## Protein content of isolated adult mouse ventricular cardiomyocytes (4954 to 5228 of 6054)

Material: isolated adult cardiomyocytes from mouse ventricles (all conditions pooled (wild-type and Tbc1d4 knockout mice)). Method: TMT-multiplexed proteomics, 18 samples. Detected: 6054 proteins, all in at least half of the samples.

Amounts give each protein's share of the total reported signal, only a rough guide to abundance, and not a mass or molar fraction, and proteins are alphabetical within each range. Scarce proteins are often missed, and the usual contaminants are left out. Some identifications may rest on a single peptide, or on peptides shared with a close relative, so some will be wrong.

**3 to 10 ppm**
- Disintegrin and metalloproteinase domain-containing protein 10 (Adam10) [O35598]
- ATPase family gene 2 protein homolog B (Afg2b) [A0A7N9VSG0]
- Alsin (Als2) [Q920R0]
- AP-1 complex subunit sigma-1A (Ap1s1) [P61967]
- Rho GTPase-activating protein 27 (Arhgap27) [A2AB59]
- Protein ARK2N (Ark2n) [Q8BH50]
- Arf-GAP with SH3 domain, ANK repeat and PH domain-containing protein 1 (Asap1) [Q9QWY8]
- Biogenesis of lysosome-related organelles complex 1 subunit 3 (Bloc1s3) [Q5U5M8]
- Complement C1r-B subcomponent (C1rb) [Q8CFG9]
- Cyclin-dependent kinase 2 (Cdk2) [P97377]
- Centrosomal protein of 131 kDa (Cep131) [Q62036]
- CKLF-like MARVEL transmembrane domain-containing protein 4 (Cmtm4) [Q8CJ61]
- CBP80/20-dependent translation initiation factor (Ctif) [Q6PEE2]
- ATP-dependent RNA helicase DDX24 (Ddx24) [Q9ESV0]
- Deoxyribose-phosphate aldolase (Dera) [Q91YP3]
- Microprocessor complex subunit DGCR8 (Dgcr8) [Q9EQM6]
- Diphthine methyl ester synthase (Dph5) [Q9CWQ0]
- Ephrin-B3 (Efnb3) [O35393]
- Steroid hormone receptor ERR1 (Esrra) [O08580]
- Exonuclease 3'-5' domain-containing protein 2 (Exd2) [Q8VEG4]
- Protein FAM210B, mitochondrial (Fam210b) [Q9D8B6]
- Flap endonuclease 1 (Fen1) [P39749]
- Folliculin (Flcn) [Q8QZS3]
- IgE-binding protein (Iap) [P03975]
- Interferon regulatory factor 3 (Irf3) [P70671]
- KICSTOR complex protein ITFG2 (Itfg2) [Q91WI7]
- Jupiter microtubule associated homolog 2 (Jpt2) [Q6PGH2]
- Kelch-like ECH-associated protein 1 (Keap1) [Q9Z2X8]
- Leukocyte receptor cluster member 1 homolog (Leng1) [Q9DB98]
- Nucleotidyltransferase MB21D2 (Mb21d2) [Q8C525]
- eEF1A lysine and N-terminal methyltransferase (Mettl13) [Q91YR5]
- Mitochondrial fission regulator 1 (Mtfr1) [Q99MB2]
- Phosphatidylinositol-3,5-bisphosphate 3-phosphatase MTMR3 (Mtmr3) [Q8K296]
- Cytoplasmic protein NCK2 (Nck2) [O55033]
- NADH dehydrogenase [ubiquinone] 1 beta subcomplex subunit 2, mitochondrial (Ndufb2) [Q9CPU2]
- Nucleolar protein 14 (Nop14) [Q8R3N1]
- Protein polybromo-1 (Pbrm1) [Q8BSQ9]
- Membrane-associated phosphatidylinositol transfer protein 2 (Pitpnm2) [Q6ZPQ6]
- Pseudouridylate synthase PUS7L (Pus7l) [Q8CE46]
- RNA guanine-N7 methyltransferase activating subunit (Ramac) [Q9CQY2]
- Replication factor C subunit 1 (Rfc1) [P35601]
- AP-4 complex accessory subunit RUSC1 (Rusc1) [Q8BG26]
- SR-related and CTD-associated factor 8 (Scaf8) [Q6DID3]
- Solute carrier family 25 member 44 (Slc25a44) [Q8BGF9]
- Zinc transporter SLC39A7 (Slc39a7) [Q31125]
- Serine/threonine-protein kinase SMG1 (Smg1) [Q8BKX6]
- Sorting nexin-18 (Snx18) [Q91ZR2]
- Serine racemase (Srr) [Q9QZX7]
- Protein wntless homolog (Wls) [Q6DID7]
- 3'-5' RNA helicase YTHDC2 (Ythdc2) [B2RR83]

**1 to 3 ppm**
- Protein AAR2 homolog (Aar2) [Q9D2V5]
- Phosphatidylcholine translocator ABCB4 (Abcb4) [P21440]
- ATP-binding cassette sub-family D member 2 (Abcd2) [Q61285]
- Abl interactor 2 (Abi2) [P62484]
- Tyrosine-protein kinase ABL2 (Abl2) [Q4JIM5]
- Arf-GAP with coiled-coil, ANK repeat and PH domain-containing protein 2 (Acap2) [Q6ZQK5]
- 1-aminocyclopropane-1-carboxylate synthase-like protein 1 (Accs) [A2AIG8]
- Lysosomal acid phosphatase (Acp2) [P24638]
- Long-chain-fatty-acid--CoA ligase 5 (Acsl5) [Q8JZR0]
- Activin receptor type-1 (Acvr1) [P37172]
- Adhesion G protein-coupled receptor F5 (Adgrf5) [G5E8Q8]
- Adipose-secreted signaling protein (Adissp) [Q9D1K7]
- Arf-GAP with GTPase, ANK repeat and PH domain-containing protein 1 (Agap1) [Q8BXK8]
- GDP-Man:Man(3)GlcNAc(2)-PP-Dol alpha-1,2-mannosyltransferase (Alg11) [Q3TZM9]
- Alpha-1,3/1,6-mannosyltransferase ALG2 (Alg2) [Q9DBE8]
- Polyunsaturated fatty acid lipoxygenase ALOX12 (Alox12) [P39655]
- N-acetylglucosamine-6-phosphate deacetylase (Amdhd2) [Q8JZV7]
- Serine/threonine-protein phosphatase 6 regulatory ankyrin repeat subunit A (Ankrd28) [Q505D1]
- AP-3 complex subunit sigma-2 (Ap3s2) [Q8BSZ2]
- AP-5 complex subunit sigma-1 (Ap5s1) [Q9D742]
- Serine/threonine-protein kinase A-Raf (Araf) [P04627]
- Arf-GAP with Rho-GAP domain, ANK repeat and PH domain-containing protein 1 (Arap1) [Q4LDD4]
- Ankyrin repeat and SOCS box protein 13 (Asb13) [Q8VBX0]
- N-acetyl-beta-glucosaminyl-glycoprotein 4-beta-N-acetylgalactosaminyltransferase 1 (B4galnt4) [Q766D5]
- BAR/IMD domain-containing adapter protein 2 (Baiap2) [Q8BKX1]
- Myc box-dependent-interacting protein 1 (Bin1) [O08539]
- BCL2/adenovirus E1B 19 kDa protein-interacting protein 3-like (Bnip3l) [Q9Z2F7]
- Bromodomain-containing protein 3 (Brd3) [Q8K2F0]
- C2 domain-containing protein 2 (C2cd2) [E9Q3C1]
- Phospholipid transfer protein C2CD2L (C2cd2l) [Q80X80]
- Carbonic anhydrase 2 (Ca2) [P00920]
- Caspase-9 (Casp9) [Q8C3Q9]
- Girdin (Ccdc88a) [Q5SNZ0]
- CD151 antigen (Cd151) [O35566]
- Cyclin-dependent kinase 9 (Cdk9) [Q99J95]
- Cilia- and flagella-associated protein 298 (Cfap298) [Q8BL95]
- Protein CIP2A (Cip2a) [Q8BWY9]
- Lipid scramblase CLPTM1L (Clptm1l) [Q8BXA5]
- Nuclear envelope phosphatase-regulatory subunit 1 (Cnep1r1) [Q3UJ81]
- Metal transporter CNNM3 (Cnnm3) [Q32NY4]
- Collagen alpha-2(V) chain (Col5a2) [Q3U962]
- Carboxypeptidase D (Cpd) [O89001]
- Cytoplasmic polyadenylation element-binding protein 2 (Cpeb2) [Q812E0]
- Carbamoyl-phosphate synthase [ammonia], mitochondrial (Cps1) [Q8C196]
- CREB-regulated transcription coactivator 3 (Crtc3) [Q91X84]
- Casein kinase I isoform delta (Csnk1d) [Q9DC28]
- Casein kinase I isoform gamma-3 (Csnk1g3) [Q8C4X2]
- Cleavage stimulation factor subunit 2 tau variant (Cstf2t) [Q8C7E9]
- CST complex subunit CTC1 (Ctc1) [Q5SUQ9]
- CTP synthase 2 (Ctps2) [P70303]
- DDB1- and CUL4-associated factor 13 (Dcaf13) [Q6PAC3]
- ATP-dependent RNA helicase DDX51 (Ddx51) [Q6P9R1]
- Derlin-2 (Derl2) [Q8BNI4]
- Decreased expression in renal and prostate cancer protein (Derpc) [P0CG14]
- Disco-interacting protein 2 homolog A (Dip2a) [Q8BWT5]
- DnaJ homolog subfamily B member 9 (Dnajb9) [Q9QYI6]
- DNA (cytosine-5)-methyltransferase 1 (Dnmt1) [P13864]
- Dedicator of cytokinesis protein 4 (Dock4) [P59764]
- Dual serine/threonine and tyrosine protein kinase (Dstyk) [Q6XUX1]
- EH domain-containing protein 3 (Ehd3) [Q9QXY6]
- Band 4.1-like protein 5 (Epb41l5) [Q8BGS1]
- Ephrin type-B receptor 4 (Ephb4) [P54761]
- Epsin-3 (Epn3) [Q91W69]
- Transcriptional regulator ERG (Erg) [P81270]
- Histone-lysine N-methyltransferase EZH1 (Ezh1) [P70351]
- Constitutive coactivator of peroxisome proliferator-activated receptor gamma (Fam120b) [Q6RI63]
- Soluble lamin-associated protein of 75 kDa (Fam169a) [Q5XG69]
- Protein FAM234B (Fam234b) [Q8BYI8]
- Protein FAM241B (Fam241b) [Q9D882]
- F-box/LRR-repeat protein 17 (Fbxl17) [Q9QZN1]
- F-box/LRR-repeat protein 20 (Fbxl20) [Q9CZV8]
- Fermitin family homolog 1 (Fermt1) [P59113]
- Fasciculation and elongation protein zeta-2 (Fez2) [Q6TYB5]
- FHF complex subunit HOOK interacting protein 2A (Fhip2a) [Q8CDM8]
- Guanylate-binding protein 5 (Gbp5) [Q8CFB4]
- Glutathione hydrolase 5 proenzyme (Ggt5) [Q9Z2A9]
- Ganglioside GM2 activator (Gm2a) [Q60648]
- Guanine nucleotide-binding protein G(i) subunit alpha-3 (Gnai3) [Q9DC51]
- Epididymal secretory glutathione peroxidase (Gpx5) [P21765]
- GrpE protein homolog 2, mitochondrial (Grpel2) [O88396]
- Glutathione S-transferase A3 (Gsta3) [P30115]
- Glutathione S-transferase theta-2 (Gstt2) [Q61133]
- Transcription initiation factor IIB (Gtf2b) [P62915]
- GTP-binding protein 2 (Gtpbp2) [Q3UJK4]
- Beta-glucuronidase (Gusb) [P12265]
- Very-long-chain (3R)-3-hydroxyacyl-CoA dehydratase 2 (Hacd2) [Q9D3B1]
- Host cell factor 2 (Hcfc2) [Q9D968]
- Histone deacetylase 4 (Hdac4) [Q6NZM9]
- Hereditary hemochromatosis protein homolog (Hfe) [P70387]
- Homeodomain-interacting protein kinase 3 (Hipk3) [Q9ERH7]
- 11-beta-hydroxysteroid dehydrogenase 1 (Hsd11b1) [P50172]
- Heat shock 70 kDa protein 1B (Hspa1b) [P17879]
- Interferon gamma receptor 1 (Ifngr1) [P15261]
- Intraflagellar transport protein 22 homolog (Ift22) [Q9DAI2]
- Interleukin-6 receptor subunit beta (Il6st) [Q00560]
- Inhibitor of growth protein 4 (Ing4) [Q8C0D7]
- Inhibitor of growth protein 5 (Ing5) [Q9D8Y8]
- Integrator complex subunit 13 (IntS13) [Q8QZV7]
- Integral membrane protein 2B (Itm2b) [O89051]
- Inositol 1,4,5-trisphosphate-gated calcium channel ITPR1 (Itpr1) [P11881]
- E3 ubiquitin-protein ligase KCMF1 (Kcmf1) [Q80UY2]
- Inward rectifier potassium channel 2 (Kcnj2) [P35561]
- Keratinocyte-associated transmembrane protein 2 (Kct2) [Q8K201]
- Protein KHNYN (Khnyn) [Q80U38]
- Ribosomal biogenesis protein LAS1L (Las1l) [A2BE28]
- Low density lipoprotein receptor adapter protein 1 (Ldlrap1) [Q8C142]
- U6 snRNA-associated Sm-like protein LSm1 (Lsm1) [Q8VC85]
- E3 ubiquitin-protein ligase listerin (Ltn1) [Q6A009]
- Dual specificity mitogen-activated protein kinase kinase 5 (Map2k5) [Q9WVS7]
- DNA replication licensing factor MCM2 (Mcm2) [P97310]
- Myocyte-specific enhancer factor 2D (Mef2d) [Q63943]
- Protein-L-histidine N-pros-methyltransferase (Mettl9) [Q9EPL4]
- Alpha-1,3-mannosyl-glycoprotein 2-beta-N-acetylglucosaminyltransferase (Mgat1) [P27808]
- NADH-ubiquinone oxidoreductase chain 3 (mt-Nd3) [P03899]
- Transcription termination factor 1b, mitochondrial (Mterf1b) [B9EJ57]
- Myeloid differentiation primary response protein MyD88 (Myd88) [P22366]
- Myoferlin (Myof) [Q69ZN7]
- N-acylethanolamine-hydrolyzing acid amidase (Naaa) [Q9D7V9]
- Glutamine-dependent NAD(+) synthetase (Nadsyn1) [Q711T7]
- U3 small nucleolar RNA-associated protein NOL7 (Nol7) [Q9D7Z3]
- Ribosome biogenesis protein NOP53 (Nop53) [Q8BK35]
- Nucleolar protein 9 (Nop9) [Q8BMC4]
- Neuroplastin (Nptn) [P97300]
- Non-structural maintenance of chromosomes element 1 homolog (Nsmce1) [Q9D720]
- Nuclear pore complex protein Nup160 (Nup160) [Q9Z0W3]
- Nucleoporin NUP188 (Nup188) [Q6ZQH8]
- Calcium release-activated calcium channel protein 1 (Orai1) [Q8BWG9]
- p21-activated protein kinase-interacting protein 1 (Pak1ip1) [Q9DCE5]
- Membrane progesterone receptor epsilon (Paqr9) [Q6TCG2]
- Pterin-4-alpha-carbinolamine dehydratase (Pcbd1) [P61458]
- Protocadherin gamma-A4 (Pcdhga4) [Q91XY4]
- Phosphoenolpyruvate carboxykinase [GTP], mitochondrial (Pck2) [Q8BH04]
- All trans-polyprenyl-diphosphate synthase PDSS1 (Pdss1) [Q33DR2]
- PHD finger protein 1 (Phf1) [Q9Z1B8]
- PH domain leucine-rich repeat-containing protein phosphatase 1 (Phlpp1) [Q8CHE4]
- Phosphoinositide 3-kinase regulatory subunit 4 (Pik3r4) [Q8VD65]
- 5'-3' exonuclease PLD3 (Pld3) [O35405]
- Pleckstrin homology domain-containing family F member 1 (Plekhf1) [Q3TB82]
- Pleckstrin homology domain-containing family F member 2 (Plekhf2) [Q91WB4]
- Protein PML (Pml) [Q60953]
- Arginine/serine-rich protein PNISR (Pnisr) [A2AJT4]
- Protein O-linked-mannose beta-1,2-N-acetylglucosaminyltransferase 1 (Pomgnt1) [Q91X88]
- Protein O-linked-mannose beta-1,4-N-acetylglucosaminyltransferase 2 (Pomgnt2) [Q8BW41]
- Protein phosphatase 1 regulatory subunit 14B (Ppp1r14b) [Q62084]
- PRELI domain containing protein 3B (Prelid3b) [Q9CYY7]
- Prospero homeobox protein 1 (Prox1) [P48437]
- Protein PRRC2B (Prrc2b) [Q7TPM1]
- Receptor-type tyrosine-protein phosphatase beta (Ptprb) [B2RU80]
- PX domain-containing protein kinase-like protein (Pxk) [Q8BX57]
- Uncharacterized protein C1orf198 homolog (Q8C3W1)
- UPF0449 protein C19orf25 homolog (Q9D7E4)
- R3H domain-containing protein 2 (R3hdm2) [Q80TM6]
- RNA-binding protein 12B-B (Rbm12b2) [Q66JV4]
- RNA-binding protein 27 (Rbm27) [Q5SFM8]
- RNA-binding protein 42 (Rbm42) [Q91V81]
- RNA-binding motif protein, X chromosome (Rbmx) [Q9WV02]
- RCC1 and BTB domain-containing protein 2 (Rcbtb2) [Q99LJ7]
- Refilin-B (Rflnb) [Q5SVD0]
- Rho-related GTP-binding protein RhoQ (Rhoq) [Q8R527]
- Ras and Rab interactor 3 (Rin3) [P59729]
- RING-box protein 2 (Rnf7) [Q9WTZ1]
- Regulation of nuclear pre-mRNA domain-containing protein 1A (Rprd1a) [Q8VDS4]
- Ribosomal protein S6 kinase delta-1 (Rps6kc1) [Q8BLK9]
- Regulatory solute carrier protein family 1 member 1 (Rsc1a1) [Q9ER99]
- Retinoic acid receptor RXR-alpha (Rxra) [P28700]
- Retinoic acid receptor RXR-gamma (Rxrg) [P28705]
- Serine/threonine-protein kinase SBK2 (Sbk2) [P0C5K1]
- Lathosterol oxidase (Sc5d) [O88822]
- Splicing factor, arginine/serine-rich 19 (Scaf1) [Q5U4C3]
- Stromal cell-derived factor 2 (Sdf2) [Q9DCT5]
- Sideroflexin-3 (Sfxn3) [Q91V61]
- Epsilon-sarcoglycan (Sgce) [O70258]
- Protein Shroom4 (Shroom4) [Q1W617]
- E3 ubiquitin-protein ligase SIAH1A (Siah1a) [P61092]
- Solute carrier family 35 member E1 (Slc35e1) [Q8CD26]
- Proton-coupled amino acid transporter 2 (Slc36a2) [Q8BHK3]
- Sodium- and chloride-dependent taurine transporter (Slc6a6) [O35316]
- Small integral membrane protein 20 (Smim20) [D3Z7Q2]
- Single-strand selective monofunctional uracil DNA glycosylase (Smug1) [Q6P5C5]
- Sorting nexin-8 (Snx8) [Q8CFD4]
- Son of sevenless homolog 2 (Sos2) [Q02384]
- Protein phosphatase Slingshot homolog 3 (Ssh3) [Q8K330]
- START domain-containing protein 10 (Stard10) [Q9JMD3]
- Stromal interaction molecule 1 (Stim1) [P70302]
- Stimulator of interferon genes protein (Sting1) [Q3TBT3]
- Syntaxin-4 (Stx4) [P70452]
- Syntaxin-6 (Stx6) [Q9JKK1]
- Pre-mRNA-splicing factor SYF2 (Syf2) [Q9D198]
- TBC1 domain family member 7 (Tbc1d7) [Q9D0K0]
- T-box transcription factor TBX20 (Tbx20) [Q9ES03]
- Testis-expressed protein 10 (Tex10) [Q3URQ0]
- Alpha-globin transcription factor CP2 (Tfcp2) [Q9ERA0]
- Protein lifeguard 3 (Tmbim1) [Q8BJZ3]
- Transmembrane protein 117 (Tmem117) [Q8BH18]
- Transmembrane protein 135 (Tmem135) [Q9CYV5]
- Protein kish-A (Tmem167a) [Q9CR64]
- Transmembrane protein 87B (Tmem87b) [Q8BKU8]
- Protein O-mannosyl-transferase TMTC1 (Tmtc1) [Q3UV71]
- Transportin-2 (Tnpo2) [Q99LG2]
- DNA topoisomerase I, mitochondrial (Top1mt) [Q8R4U6]
- E3 ubiquitin-protein ligase TRIM35 (Trim35) [Q8C006]
- Transformation/transcription domain-associated protein (Trrap) [Q80YV3]
- Tetratricopeptide repeat protein 5 (Ttc5) [Q99LG4]
- Terminal uridylyltransferase 4 (Tut4) [B2RX14]
- Gamma-taxilin (Txlng) [Q8BHN1]
- Ubiquitin-like protein 3 (Ubl3) [Q9Z2M6]
- Ubiquitin domain-containing protein 1 (Ubtd1) [Q91WB7]
- UBX domain-containing protein 2A (Ubxn2a) [Q99KJ0]
- Ubiquitin-related modifier 1 (Urm1) [Q9D2P4]
- Ubiquitin carboxyl-terminal hydrolase 38 (Usp38) [Q8BW70]
- U3 small nucleolar RNA-associated protein 15 homolog (Utp15) [Q8C7V3]
- Vesicle-associated membrane protein 4 (Vamp4) [O70480]
- VPS9 domain-containing protein 1 (Vps9d1) [Q8C190]
- Serine/threonine-protein kinase VRK2 (Vrk2) [Q8BN21]
- WASH complex subunit 1 (Washc1) [Q8VDD8]
- GATOR2 complex protein WDR24 (Wdr24) [Q8CFJ9]
- WD repeat-containing protein 43 (Wdr43) [Q6ZQL4]
- tRNA (34-2'-O)-methyltransferase regulator WDR6 (Wdr6) [Q99ME2]
- WD repeat-containing protein 91 (Wdr91) [Q7TMQ7]
- Proto-oncogene Wnt-3 (Wnt3) [P17553]
- WW domain-containing transcription regulator protein 1 (Wwtr1) [Q9EPK5]
- DNA repair protein XRCC4 (Xrcc4) [Q924T3]
- Zinc finger CCCH domain-containing protein 11A (Zc3h11a) [Q6NZF1]
- AN1-type zinc finger protein 6 (Zfand6) [Q9DCH6]
- Zinc finger and SCAN domain-containing protein 26 (Zscan26) [Q5RJ54]